ENA2 – Na(+)-exporting P-type ATPase, Candida albicans [Q5ABA1]

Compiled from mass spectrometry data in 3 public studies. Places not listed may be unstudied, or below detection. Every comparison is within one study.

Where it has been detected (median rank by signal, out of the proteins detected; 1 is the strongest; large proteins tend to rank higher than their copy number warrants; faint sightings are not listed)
• cultured cells — no. 3100 of 4600 (1 study)
• bone marrow-derived macrophages (Mus musculus with Candida albicans) — no. 5200 of 9300 (1 study)

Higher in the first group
• Lee medium vs YNB minimal medium, in Candida albicans SC5314 cells: 7.4-fold (n=4)
• Spider medium vs YNB minimal medium, in Candida albicans SC5314 cells: 11-fold (n=4)

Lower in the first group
• 60 min copper stress vs before copper, wild type, in Candida albicans cells: 2.8-fold (n=2)